Title: Equus caballus NDUFB9 – NADH dehydrogenase [ubiquinone] 1 beta subcomplex subunit 9

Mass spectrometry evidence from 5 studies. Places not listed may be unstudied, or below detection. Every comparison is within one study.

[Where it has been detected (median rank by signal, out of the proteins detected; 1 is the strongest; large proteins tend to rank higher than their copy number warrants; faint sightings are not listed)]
right ventricle  rank 240 of 4600 (1 study)
left ventricle  rank 320 of 3600 (2 studies, 160 to 480)
right atrium  rank 440 of 3900 (2 studies, 260 to 620)
left atrium  rank 480 of 3100 (3 studies, 240 to 630)
common digital extensor tendon  rank 1400 of 3800 (1 study)
myofibroblasts  rank 1300 of 3200 (1 study)
superficial digital flexor tendon  rank 1600 of 4600 (1 study)
deep digital flexor tendon  rank 1700 of 3900 (1 study)